PAICS Phosphoribosylaminoimidazole carboxylase, Bos taurus

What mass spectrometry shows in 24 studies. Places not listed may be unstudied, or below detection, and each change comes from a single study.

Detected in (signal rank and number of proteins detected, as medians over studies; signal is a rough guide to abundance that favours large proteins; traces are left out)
myoblasts | #390 of 4800 (1 study)
granulosa cells | #560 of 4100 (1 study)
MDBK cells | #540 of 3100 (1 study)
MDBK cells (Bos taurus with Caprine alphaherpesvirus 1) | #560 of 3100 (1 study)
rumen epithelium | #640 of 3000 (1 study)
kidney | #850 of 5200 (1 study)
endometrial epithelial cells | #510 of 1700 (1 study)
anterior pituitary | #770 of 3800 (1 study)
cumulus cells | #610 of 2100 (1 study)
oocytes | #350 of 700 (2 studies, 330 to 380)
arcuate nucleus | #930 of 4300 (1 study)
cerebral cortex | #500 of 1200 (1 study)
testis | #960 of 4400 (1 study)
corpus luteum | #710 of 1700 (1 study)
submandibular gland | #960 of 3100 (1 study)
skeletal muscle | #570 of 940 (1 study)
blastocyst | #900 of 2200 (2 studies, 500 to 1300)
vitreous humor | #670 of 1200 (1 study)
embryo | #1100 of 1700 (1 study)
sperm | #1300 of 2500 (1 study)
milk somatic cells | #1000 of 1500 (1 study)

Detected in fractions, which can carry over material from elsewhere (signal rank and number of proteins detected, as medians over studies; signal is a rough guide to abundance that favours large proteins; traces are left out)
lens cortex, insoluble fraction | #180 of 1200 (1 study)
vitreous humor, extracellular vesicles | #180 of 970 (1 study)
BL20 cells, extracellular vesicles (Bos taurus with Theileria annulata) | #160 of 810 (1 study)

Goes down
estrous cycle day 8-12 vs day 5-7 — corpus luteum of German Fleckvieh dairy cows — 1.8x (n=8)
conventional differentiation medium vs undifferentiated myoblasts in myoblast medium — primary bovine myoblast lines derived from skeletal muscle and expanded in culture — 1.5x (n=2)